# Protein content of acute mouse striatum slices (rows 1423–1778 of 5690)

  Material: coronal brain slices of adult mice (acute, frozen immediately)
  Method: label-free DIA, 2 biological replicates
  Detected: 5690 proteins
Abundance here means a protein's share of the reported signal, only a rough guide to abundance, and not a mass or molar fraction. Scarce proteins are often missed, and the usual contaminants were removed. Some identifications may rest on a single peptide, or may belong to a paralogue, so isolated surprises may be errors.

| rank | symbol | protein name | abundance (ppm) |
| --- | --- | --- | --- |
| 1423 | Rpl17 | Large ribosomal subunit protein uL22 | 110 |
| 1424 | Banf1 | Barrier-to-autointegration factor | 110 |
| 1425 | Gpc1 | Glypican-1 | 110 |
| 1426 | Lrrc57 | Leucine-rich repeat-containing protein 57 | 110 |
| 1427 | Gna13 | Guanine nucleotide-binding protein subunit alpha-13 | 100 |
| 1428 | Psmd5 | 26S proteasome non-ATPase regulatory subunit 5 | 100 |
| 1429 | Vps26a | Vacuolar protein sorting-associated protein 26A | 100 |
| 1430 | Tbca | Tubulin-specific chaperone A | 100 |
| 1431 | Mtco1 | Cytochrome c oxidase subunit 1 | 100 |
| 1432 | Cnr1 | Cannabinoid receptor 1 | 100 |
| 1433 | Sec22b | Vesicle-trafficking protein SEC22b | 100 |
| 1434 | Nlgn2 | Neuroligin-2 | 100 |
| 1435 | Cops3 | COP9 signalosome complex subunit 3 | 100 |
| 1436 | Scg5 | Neuroendocrine protein 7B2 | 100 |
| 1437 | Pygl | Glycogen phosphorylase, liver form | 100 |
| 1438 | Gsn | Gelsolin | 100 |
| 1439 | Cul3 | Cullin-3 | 100 |
| 1440 | Rpl18a | Large ribosomal subunit protein eL20 | 100 |
| 1441 | Synj2bp | Synaptojanin-2-binding protein | 100 |
| 1442 | H1-5 | Histone H1.5 | 100 |
| 1443 | Atp6ap2 | Renin receptor | 100 |
| 1444 | Prpf19 | Pre-mRNA-processing factor 19 | 100 |
| 1445 | Flna | Filamin-A | 100 |
| 1446 | Nit2 | Omega-amidase NIT2 | 100 |
| 1447 | Gprin1 | G protein-regulated inducer of neurite outgrowth 1 | 100 |
| 1448 | Madd | MAP kinase-activating death domain protein | 100 |
| 1449 | Prpsap2 | Phosphoribosyl pyrophosphate synthase-associated protein 2 | 100 |
| 1450 | Mapk10 | Mitogen-activated protein kinase 10 | 100 |
| 1451 | Jam3 | Junctional adhesion molecule C | 100 |
| 1452 | Psmd2 | 26S proteasome non-ATPase regulatory subunit 2 | 100 |
| 1453 | Acaa1a | 3-ketoacyl-CoA thiolase A, peroxisomal | 100 |
| 1454 | Gab1 | GRB2-associated-binding protein 1 | 100 |
| 1455 | Usp9x | Ubiquitin carboxyl-terminal hydrolase 9X | 100 |
| 1456 | Myh9 | Myosin-9 | 100 |
| 1457 | Ptpn11 | Tyrosine-protein phosphatase non-receptor type 11 | 100 |
| 1458 | Tfam | Transcription factor A, mitochondrial | 100 |
| 1459 | Bola2 | BolA-like protein 2 | 100 |
| 1460 | Acad9 | Complex I assembly factor ACAD9, mitochondrial | 100 |
| 1461 | Vta1 | Vacuolar protein sorting-associated protein VTA1 homolog | 100 |
| 1462 | G3bp2 | Ras GTPase-activating protein-binding protein 2 | 100 |
| 1463 | Eci1 | Enoyl-CoA delta isomerase 1, mitochondrial | 99 |
| 1464 | Eif2s1 | Eukaryotic translation initiation factor 2 subunit 1 | 99 |
| 1465 | Prkaca | cAMP-dependent protein kinase catalytic subunit alpha | 99 |
| 1466 | Gk | Glycerol kinase | 99 |
| 1467 | Dnaja3 | DnaJ homolog subfamily A member 3, mitochondrial | 99 |
| 1468 | Gpx4 | Phospholipid hydroperoxide glutathione peroxidase GPX4 | 99 |
| 1469 | Yars1 | Tyrosine--tRNA ligase, cytoplasmic | 99 |
| 1470 | Pck2 | Phosphoenolpyruvate carboxykinase [GTP], mitochondrial | 99 |
| 1471 | Fkbp4 | Peptidyl-prolyl cis-trans isomerase FKBP4 | 99 |
| 1472 | Snrpd2 | Small nuclear ribonucleoprotein Sm D2 | 99 |
| 1473 | Abhd10 | Palmitoyl-protein thioesterase ABHD10, mitochondrial | 99 |
| 1474 | Rgs9 | Regulator of G-protein signaling 9 | 99 |
| 1475 | Prrt3 | Proline-rich transmembrane protein 3 | 98 |
| 1476 | Wasf3 | Actin-binding protein WASF3 | 98 |
| 1477 | Pitpnm1 | Membrane-associated phosphatidylinositol transfer protein 1 | 98 |
| 1478 | Pex5 | Peroxisomal targeting signal 1 receptor | 98 |
| 1479 | Vps51 | Vacuolar protein sorting-associated protein 51 homolog | 98 |
| 1480 | Efr3b | Protein EFR3 homolog B | 98 |
| 1481 | Pa2g4 | Proliferation-associated protein 2G4 | 98 |
| 1482 | Copb1 | Coatomer subunit beta | 98 |
| 1483 | Nomo1 | BOS complex subunit NOMO1 | 98 |
| 1484 | Cnbp | CCHC-type zinc finger nucleic acid binding protein | 97 |
| 1485 | Inpp1 | Inositol polyphosphate 1-phosphatase | 97 |
| 1486 | Inpp4a | Inositol polyphosphate-4-phosphatase type I A | 97 |
| 1487 | Plxnc1 | Plexin-C1 | 97 |
| 1488 | Fxyd1 | Phospholemman | 97 |
| 1489 | Tmpo | Lamina-associated polypeptide 2, isoforms alpha/zeta | 97 |
| 1490 | Oga | Protein O-GlcNAcase | 97 |
| 1491 | Adam23 | Disintegrin and metalloproteinase domain-containing protein 23 | 97 |
| 1492 | Ado | 2-aminoethanethiol dioxygenase | 96 |
| 1493 | Ap3m1 | AP-3 complex subunit mu-1 | 96 |
| 1494 | Tsc22d1 | TSC22 domain family protein 1 | 96 |
| 1495 | Psmd1 | 26S proteasome non-ATPase regulatory subunit 1 | 96 |
| 1496 | Camk1 | Calcium/calmodulin-dependent protein kinase type 1 | 96 |
| 1497 | Pfdn1 | Prefoldin subunit 1 | 96 |
| 1498 | Cops7a | COP9 signalosome complex subunit 7a | 96 |
| 1499 | Pakap | PALM2-AKAP2 fusion protein | 96 |
| 1500 | Mgll | Monoglyceride lipase | 96 |
| 1501 | Tsn | Translin | 96 |
| 1502 | Camk2g | Calcium/calmodulin-dependent protein kinase type II subunit gamma | 96 |
| 1503 | Nbea | Neurobeachin | 96 |
| 1504 | S1pr1 | Sphingosine 1-phosphate receptor 1 | 96 |
| 1505 | Twf2 | Twinfilin-2 | 95 |
| 1506 | Cntn2 | Contactin-2 | 95 |
| 1507 | Paip1 | Polyadenylate-binding protein-interacting protein 1 | 95 |
| 1508 | Cd82 | CD82 antigen | 95 |
| 1509 | Slc7a14 | Solute carrier family 7 member 14 | 95 |
| 1510 | Pdk1 | [Pyruvate dehydrogenase (acetyl-transferring)] kinase isozyme 1, mitochondrial | 95 |
| 1511 | Anln | Anillin | 94 |
| 1512 | Lnpk | Endoplasmic reticulum junction formation protein lunapark | 94 |
| 1513 | Plppr4 | Phospholipid phosphatase-related protein type 4 | 94 |
| 1514 | Pcyox1 | Prenylcysteine oxidase 1 | 94 |
| 1515 | Rabl6 | Rab-like protein 6 | 94 |
| 1516 | Pef1 | Peflin | 94 |
| 1517 | Psmc6 | 26S proteasome regulatory subunit 10B | 94 |
| 1518 | Guk1 | Guanylate kinase | 94 |
| 1519 | Epha4 | Ephrin type-A receptor 4 | 94 |
| 1520 | Fundc2 | FUN14 domain-containing protein 2 | 94 |
| 1521 | Ly6e | Lymphocyte antigen 6E | 93 |
| 1522 | U2af2 | Splicing factor U2AF 65 kDa subunit | 93 |
| 1523 | Rps27 | Small ribosomal subunit protein eS27 | 93 |
| 1524 | Fau | Ubiquitin-like protein FUBI | 93 |
| 1525 | Sdk2 | Protein sidekick-2 | 93 |
| 1526 | Acot1 | Acyl-coenzyme A thioesterase 1 | 93 |
| 1527 | Pdpk1 | 3-phosphoinositide-dependent protein kinase 1 | 93 |
| 1528 | Oscp1 | Protein OSCP1 | 93 |
| 1529 | Tmem9b | Transmembrane protein 9B | 93 |
| 1530 | Ehd4 | EH domain-containing protein 4 | 93 |
| 1531 | Micos13 | MICOS complex subunit MIC13 | 93 |
| 1532 | Denr | Density-regulated protein | 92 |
| 1533 | Gpx1 | Glutathione peroxidase 1 | 92 |
| 1534 | Hspg2 | Basement membrane-specific heparan sulfate proteoglycan core protein | 92 |
| 1535 | Kars1 | Lysine--tRNA ligase | 92 |
| 1536 | Shisa4 | Protein shisa-4 | 92 |
| 1537 | Eloc | Elongin-C | 92 |
| 1538 | Txlna | Alpha-taxilin | 92 |
| 1539 | Sec23a | Protein transport protein Sec23A | 92 |
| 1540 | Trap1 | Heat shock protein 75 kDa, mitochondrial | 92 |
| 1541 | Cirbp | Cold-inducible RNA-binding protein | 92 |
| 1542 | Snd1 | Staphylococcal nuclease domain-containing protein 1 | 91 |
| 1543 | Rab4b | Ras-related protein Rab-4B | 91 |
| 1544 | Sult4a1 | Sulfotransferase 4A1 | 91 |
| 1545 | Cacybp | Calcyclin-binding protein | 91 |
| 1546 | Rgs7bp | Regulator of G-protein signaling 7-binding protein | 91 |
| 1547 | Src | Proto-oncogene tyrosine-protein kinase Src | 91 |
| 1548 | Twf1 | Twinfilin-1 | 91 |
| 1549 | Dpp3 | Dipeptidyl peptidase 3 | 91 |
| 1550 | Adcy9 | Adenylate cyclase type 9 | 91 |
| 1551 | Eri3 | ERI1 exoribonuclease 3 | 91 |
| 1552 | Impact | Protein IMPACT | 91 |
| 1553 | Rpl21 | Large ribosomal subunit protein eL21 | 91 |
| 1554 | Scamp4 | Secretory carrier-associated membrane protein 4 | 91 |
| 1555 | Cpsf6 | Cleavage and polyadenylation specificity factor subunit 6 | 90 |
| 1556 | Ap3s1 | AP-3 complex subunit sigma-1 | 90 |
| 1557 | Timm8a1 | Mitochondrial import inner membrane translocase subunit Tim8 A | 90 |
| 1558 | Alpl | Alkaline phosphatase, tissue-nonspecific isozyme | 90 |
| 1559 | Miga2 | Mitoguardin 2 | 90 |
| 1560 | Ptprs | Receptor-type tyrosine-protein phosphatase S | 90 |
| 1561 | Ap1m1 | AP-1 complex subunit mu-1 | 90 |
| 1562 | Atcay | Caytaxin | 90 |
| 1563 | Sacm1l | Phosphatidylinositol-3-phosphatase SAC1 | 90 |
| 1564 | Epn2 | Epsin-2 | 90 |
| 1565 | Snx27 | Sorting nexin-27 | 90 |
| 1566 | Gps1 | COP9 signalosome complex subunit 1 | 90 |
| 1567 | Itpka | Inositol-trisphosphate 3-kinase A | 90 |
| 1568 | Gng13 | Guanine nucleotide-binding protein G(I)/G(S)/G(O) subunit gamma-13 | 90 |
| 1569 | Epm2aip1 | EPM2A-interacting protein 1 | 90 |
| 1570 | Eif5 | Eukaryotic translation initiation factor 5 | 89 |
| 1571 | Ryr2 | Ryanodine receptor 2 | 89 |
| 1572 | Fahd1 | Oxaloacetate tautomerase FAHD1, mitochondrial | 89 |
| 1573 | Enpp6 | Glycerophosphocholine cholinephosphodiesterase ENPP6 | 89 |
| 1574 | Uqcr11 | Cytochrome b-c1 complex subunit 10 | 89 |
| 1575 | Blvra | Biliverdin reductase A | 89 |
| 1576 | Rdh14 | Retinol dehydrogenase 14 | 89 |
| 1577 | Aspa | Aspartoacylase | 89 |
| 1578 | Arhgef7 | Rho guanine nucleotide exchange factor 7 | 89 |
| 1579 | Me1 | NADP-dependent malic enzyme | 89 |
| 1580 | Slc25a1 | Tricarboxylate transport protein, mitochondrial | 89 |
| 1581 | Nptx1 | Neuronal pentraxin-1 | 89 |
| 1582 | Reep2 | Receptor expression-enhancing protein 2 | 89 |
| 1583 | Ptk2b | Protein-tyrosine kinase 2-beta | 89 |
| 1584 | Ociad1 | OCIA domain-containing protein 1 | 89 |
| 1585 | Psmd9 | 26S proteasome non-ATPase regulatory subunit 9 | 89 |
| 1586 | Vps29 | Vacuolar protein sorting-associated protein 29 | 89 |
| 1587 | Timm22 | Mitochondrial import inner membrane translocase subunit Tim22 | 89 |
| 1588 | Col4a2 | Collagen alpha-2(IV) chain | 88 |
| 1589 | Psme1 | Proteasome activator complex subunit 1 | 88 |
| 1590 | Gng10 | Guanine nucleotide-binding protein G(I)/G(S)/G(O) subunit gamma-10 | 88 |
| 1591 | Abr | Active breakpoint cluster region-related protein | 88 |
| 1592 | Mark1 | Serine/threonine-protein kinase MARK1 | 88 |
| 1593 | Pmm1 | Phosphomannomutase 1 | 88 |
| 1594 | Grin1 | Glutamate receptor ionotropic, NMDA 1 | 88 |
| 1595 | Ilf2 | Interleukin enhancer-binding factor 2 | 88 |
| 1596 | Glrx5 | Glutaredoxin-related protein 5, mitochondrial | 88 |
| 1597 | Cmas | N-acylneuraminate cytidylyltransferase | 88 |
| 1598 | Slc25a20 | Mitochondrial carnitine/acylcarnitine carrier protein | 88 |
| 1599 | Ppp1r12a | Protein phosphatase 1 regulatory subunit 12A | 87 |
| 1600 | Tiprl | TIP41-like protein | 87 |
| 1601 | Strn4 | Striatin-4 | 87 |
| 1602 | Ube2v2 | Ubiquitin-conjugating enzyme E2 variant 2 | 87 |
| 1603 | Clint1 | Clathrin interactor 1 | 87 |
| 1604 | rpl36a | Large ribosomal subunit protein eL42 | 87 |
| 1605 | Mcts1 | Malignant T-cell-amplified sequence 1 | 87 |
| 1606 | Rpl11 | Large ribosomal subunit protein uL5 | 87 |
| 1607 | Calu | Calumenin | 87 |
| 1608 | S100a1 | Protein S100-A1 | 87 |
| 1609 | Ttc7b | Tetratricopeptide repeat protein 7B | 87 |
| 1610 | Apmap | Adipocyte plasma membrane-associated protein | 87 |
| 1611 | Tmem35a | Novel acetylcholine receptor chaperone | 87 |
| 1612 | Mtx2 | Metaxin-2 | 87 |
| 1613 | Arl15 | ADP-ribosylation factor-like protein 15 | 87 |
| 1614 | Rbbp4 | Histone-binding protein RBBP4 | 87 |
| 1615 | Alg2 | Alpha-1,3/1,6-mannosyltransferase ALG2 | 86 |
| 1616 | Macroh2a2 | Core histone macro-H2A.2 | 86 |
| 1617 | Ipo7 | Importin-7 | 86 |
| 1618 | Camsap2 | Calmodulin-regulated spectrin-associated protein 2 | 86 |
| 1619 | Nrxn2 | Neurexin-2 | 86 |
| 1620 | Mpp3 | MAGUK p55 subfamily member 3 | 86 |
| 1621 | Coa3 | Cytochrome c oxidase assembly factor 3 homolog, mitochondrial | 86 |
| 1622 | Cdc23 | Cell division cycle protein 23 homolog | 86 |
| 1623 | Mapk8ip3 | C-Jun-amino-terminal kinase-interacting protein 3 | 86 |
| 1624 | Xpnpep1 | Xaa-Pro aminopeptidase 1 | 86 |
| 1625 | Unc79 | Protein unc-79 homolog | 86 |
| 1626 | Gria3 | Glutamate receptor 3 | 86 |
| 1627 | Vbp1 | Prefoldin subunit 3 | 86 |
| 1628 | Ndrg1 | Protein NDRG1 | 86 |
| 1629 | Rpl27 | Large ribosomal subunit protein eL27 | 86 |
| 1630 | Eif2s2 | Eukaryotic translation initiation factor 2 subunit 2 | 86 |
| 1631 | Pdia4 | Protein disulfide-isomerase A4 | 86 |
| 1632 | Pcyt2 | Ethanolamine-phosphate cytidylyltransferase | 85 |
| 1633 | Mark3 | MAP/microtubule affinity-regulating kinase 3 | 85 |
| 1634 | Ddx6 | Probable ATP-dependent RNA helicase DDX6 | 85 |
| 1635 | Elavl3 | ELAV-like protein 3 | 85 |
| 1636 | Camk1d | Calcium/calmodulin-dependent protein kinase type 1D | 85 |
| 1637 | Clybl | Citramalyl-CoA lyase, mitochondrial | 85 |
| 1638 | Pls3 | Plastin-3 | 85 |
| 1639 | Lin7b | Protein lin-7 homolog B | 85 |
| 1640 | Vcl | Vinculin | 85 |
| 1641 | Cyp51a1 | Lanosterol 14-alpha demethylase | 85 |
| 1642 | Septin2 | Septin-2 | 85 |
| 1643 | Agpat1 | 1-acyl-sn-glycerol-3-phosphate acyltransferase alpha | 85 |
| 1644 | Nckipsd | NCK-interacting protein with SH3 domain | 85 |
| 1645 | Mtdh | Protein LYRIC | 85 |
| 1646 | Map7d1 | MAP7 domain-containing protein 1 | 85 |
| 1647 | Acan | Aggrecan core protein | 85 |
| 1648 | Timm29 | Mitochondrial import inner membrane translocase subunit Tim29 | 85 |
| 1649 | Rabggta | Geranylgeranyl transferase type-2 subunit alpha | 85 |
| 1650 | Rexo2 | Oligoribonuclease, mitochondrial | 85 |
| 1651 | Gart | Trifunctional purine biosynthetic protein adenosine-3 | 85 |
| 1652 | Lacc1 | Purine nucleoside phosphorylase LACC1 | 85 |
| 1653 | Ubqln1 | Ubiquilin-1 | 85 |
| 1654 | Coq9 | Ubiquinone biosynthesis protein COQ9, mitochondrial | 84 |
| 1655 | Ogfr | Opioid growth factor receptor | 84 |
| 1656 | Sec31a | Protein transport protein Sec31A | 84 |
| 1657 | Lyrm4 | LYR motif-containing protein 4 | 84 |
| 1658 | Ndufaf4 | NADH dehydrogenase [ubiquinone] 1 alpha subcomplex assembly factor 4 | 84 |
| 1659 | Eif1b | Eukaryotic translation initiation factor 1b | 84 |
| 1660 | Agfg1 | Arf-GAP domain and FG repeat-containing protein 1 | 84 |
| 1661 | Pip4k2c | Phosphatidylinositol 5-phosphate 4-kinase type-2 gamma | 84 |
| 1662 | Pdk2 | [Pyruvate dehydrogenase (acetyl-transferring)] kinase isozyme 2, mitochondrial | 84 |
| 1663 | Ttpal | Alpha-tocopherol transfer protein-like | 84 |
| 1664 | Rcn1 | Reticulocalbin-1 | 84 |
| 1665 | Nmral1 | NmrA-like family domain-containing protein 1 | 84 |
| 1666 | Ilf3 | Interleukin enhancer-binding factor 3 | 83 |
| 1667 | Wdr47 | WD repeat-containing protein 47 | 83 |
| 1668 | Picalm | Phosphatidylinositol-binding clathrin assembly protein | 83 |
| 1669 | Bcl2l13 | Bcl-2-like protein 13 | 83 |
| 1670 | Lrp1 | Prolow-density lipoprotein receptor-related protein 1 | 83 |
| 1671 | Mfn2 | Mitofusin-2 | 83 |
| 1672 | Rab3b | Ras-related protein Rab-3B | 83 |
| 1673 | Hsd17b8 | (3R)-3-hydroxyacyl-CoA dehydrogenase | 83 |
| 1674 | Anp32b | Acidic leucine-rich nuclear phosphoprotein 32 family member B | 83 |
| 1675 | Tecr | Very-long-chain enoyl-CoA reductase | 83 |
| 1676 | Lactb | Serine beta-lactamase-like protein LACTB, mitochondrial | 83 |
| 1677 | Snx1 | Sorting nexin-1 | 82 |
| 1678 | Psmd8 | 26S proteasome non-ATPase regulatory subunit 8 | 82 |
| 1679 | Vps45 | Vacuolar protein sorting-associated protein 45 | 82 |
| 1680 | Ppp2cb | Serine/threonine-protein phosphatase 2A catalytic subunit beta isoform | 82 |
| 1681 | Pdk3 | [Pyruvate dehydrogenase (acetyl-transferring)] kinase isozyme 3, mitochondrial | 82 |
| 1682 | Opa3 | Optic atrophy 3 protein homolog | 82 |
| 1683 | Tmx4 | Thioredoxin-related transmembrane protein 4 | 82 |
| 1684 | Gripap1 | GRIP1-associated protein 1 | 82 |
| 1685 | Clip2 | CAP-Gly domain-containing linker protein 2 | 82 |
| 1686 | Mccc1 | Methylcrotonoyl-CoA carboxylase subunit alpha, mitochondrial | 82 |
| 1687 | Abhd16a | Phosphatidylserine lipase ABHD16A | 82 |
| 1688 | Ndufaf2 | NADH dehydrogenase [ubiquinone] 1 alpha subcomplex assembly factor 2 | 82 |
| 1689 | Fkbp3 | Peptidyl-prolyl cis-trans isomerase FKBP3 | 82 |
| 1690 | Ndel1 | Nuclear distribution protein nudE-like 1 | 82 |
| 1691 | Gclc | Glutamate--cysteine ligase catalytic subunit | 82 |
| 1692 | Rimbp2 | RIMS-binding protein 2 | 82 |
| 1693 | Nf1 | Neurofibromin | 81 |
| 1694 | Csde1 | Cold shock domain-containing protein E1 | 81 |
| 1695 | Desi1 | Desumoylating isopeptidase 1 | 81 |
| 1696 | Rem2 | GTP-binding protein REM 2 | 81 |
| 1697 | Wdr13 | WD repeat-containing protein 13 | 81 |
| 1698 | Nlgn3 | Neuroligin-3 | 81 |
| 1699 | Cacnb4 | Voltage-dependent L-type calcium channel subunit beta-4 | 81 |
| 1700 | Iscu | Iron-sulfur cluster assembly enzyme ISCU | 81 |
| 1701 | Tbc1d10b | TBC1 domain family member 10B | 81 |
| 1702 | Nrn1 | Neuritin | 81 |
| 1703 | Cyb5a | Cytochrome b5 | 81 |
| 1704 | Kyat3 | Kynurenine--oxoglutarate transaminase 3 | 81 |
| 1705 | Manf | Mesencephalic astrocyte-derived neurotrophic factor | 80 |
| 1706 | Lsm3 | U6 snRNA-associated Sm-like protein LSm3 | 80 |
| 1707 | Kpna3 | Importin subunit alpha-4 | 80 |
| 1708 | Snu13 | NHP2-like protein 1 | 80 |
| 1709 | Snx2 | Sorting nexin-2 | 80 |
| 1710 | Apex1 | DNA repair nuclease/redox regulator APEX1 | 80 |
| 1711 | U2af1 | Splicing factor U2AF 35 kDa subunit | 80 |
| 1712 | Pfdn5 | Prefoldin subunit 5 | 80 |
| 1713 | Chordc1 | Cysteine and histidine-rich domain-containing protein 1 | 80 |
| 1714 | Gatd1 | Glutamine amidotransferase-like class 1 domain-containing protein 1 | 80 |
| 1715 | Rab39b | Ras-related protein Rab-39B | 80 |
| 1716 | Clvs1 | Clavesin-1 | 80 |
| 1717 | Rcn2 | Reticulocalbin-2 | 79 |
| 1718 | Cacng8 | Voltage-dependent calcium channel gamma-8 subunit | 79 |
| 1719 | Cuta | Protein CutA | 79 |
| 1720 | Cnpy2 | Protein canopy homolog 2 | 79 |
| 1721 | Kcnd3 | A-type voltage-gated potassium channel KCND3 | 79 |
| 1722 | Snrpg | Small nuclear ribonucleoprotein G | 79 |
| 1723 | Lrrc59 | Leucine-rich repeat-containing protein 59 | 79 |
| 1724 | Pvalb | Parvalbumin alpha | 79 |
| 1725 | Uso1 | General vesicular transport factor p115 | 79 |
| 1726 | Mmab | Corrinoid adenosyltransferase MMAB | 79 |
| 1727 | Tf | Serotransferrin | 79 |
| 1728 | Pkp4 | Plakophilin-4 | 79 |
| 1729 | Clasp1 | CLIP-associating protein 1 | 79 |
| 1730 | Caprin1 | Caprin-1 | 79 |
| 1731 | Akr7a2 | Aflatoxin B1 aldehyde reductase member 2 | 79 |
| 1732 | Ubl5 | Ubiquitin-like protein 5 | 78 |
| 1733 | Crtc1 | CREB-regulated transcription coactivator 1 | 78 |
| 1734 | Mmut | Methylmalonyl-CoA mutase, mitochondrial | 78 |
| 1735 | Cck | Cholecystokinin | 78 |
| 1736 | Rbm14 | RNA-binding protein 14 | 78 |
| 1737 | Cul2 | Cullin-2 | 78 |
| 1738 | Syn3 | Synapsin-3 | 78 |
| 1739 | Gucy1a1 | Guanylate cyclase soluble subunit alpha-1 | 78 |
| 1740 | Rpn2 | Dolichyl-diphosphooligosaccharide--protein glycosyltransferase subunit 2 | 78 |
| 1741 | Sorbs1 | Sorbin and SH3 domain-containing protein 1 | 78 |
| 1742 | Vwa5a | von Willebrand factor A domain-containing protein 5A | 78 |
| 1743 | Gas7 | Growth arrest-specific protein 7 | 78 |
| 1744 | Slc6a7 | Sodium-dependent proline transporter | 78 |
| 1745 | Lysmd2 | LysM and putative peptidoglycan-binding domain-containing protein 2 | 78 |
| 1746 | Sptb | Spectrin beta chain, erythrocytic | 78 |
| 1747 | Myo18a | Unconventional myosin-XVIIIa | 77 |
| 1748 | Pcbd1 | Pterin-4-alpha-carbinolamine dehydratase | 77 |
| 1749 | Ddost | Dolichyl-diphosphooligosaccharide--protein glycosyltransferase 48 kDa subunit | 77 |
| 1750 | Ppm1f | Protein phosphatase 1F | 77 |
| 1751 | Nedd4l | E3 ubiquitin-protein ligase NEDD4-like | 77 |
| 1752 | Brsk1 | Serine/threonine-protein kinase BRSK1 | 77 |
| 1753 | Mthfd1l | Monofunctional C1-tetrahydrofolate synthase, mitochondrial | 77 |
| 1754 | Eprs1 | Bifunctional glutamate/proline--tRNA ligase | 77 |
| 1755 | Camkk2 | Calcium/calmodulin-dependent protein kinase kinase 2 | 77 |
| 1756 | Nagk | N-acetyl-D-glucosamine kinase | 77 |
| 1757 | Erp44 | Endoplasmic reticulum resident protein 44 | 77 |
| 1758 | Enoph1 | Enolase-phosphatase E1 | 77 |
| 1759 | Rims1 | Regulating synaptic membrane exocytosis protein 1 | 77 |
| 1760 | Trim3 | Tripartite motif-containing protein 3 | 77 |
| 1761 | Map1s | Microtubule-associated protein 1S | 77 |
| 1762 | Hsd17b4 | Peroxisomal multifunctional enzyme type 2 | 77 |
| 1763 | Tln1 | Talin-1 | 77 |
| 1764 | Camkk1 | Calcium/calmodulin-dependent protein kinase kinase 1 | 77 |
| 1765 | Myo1d | Unconventional myosin-Id | 76 |
| 1766 | Mccc2 | Methylcrotonoyl-CoA carboxylase beta chain, mitochondrial | 76 |
| 1767 | Nt5dc3 | 5'-nucleotidase domain-containing protein 3 | 76 |
| 1768 | Slc27a4 | Long-chain fatty acid transport protein 4 | 76 |
| 1769 | Gde1 | Glycerophosphodiester phosphodiesterase 1 | 76 |
| 1770 | Ephx2 | Bifunctional epoxide hydrolase 2 | 76 |
| 1771 | Ube2o | (E3-independent) E2 ubiquitin-conjugating enzyme UBE2O | 76 |
| 1772 | Asah1 | Acid ceramidase | 76 |
| 1773 | Ethe1 | Persulfide dioxygenase ETHE1, mitochondrial | 76 |
| 1774 | Appl1 | DCC-interacting protein 13-alpha | 76 |
| 1775 | Copa | Coatomer subunit alpha | 76 |
| 1776 | Acsf2 | Medium-chain acyl-CoA ligase ACSF2, mitochondrial | 76 |
| 1777 | Arrb1 | Beta-arrestin-1 | 76 |
| 1778 | Gria1 | Glutamate receptor 1 | 76 |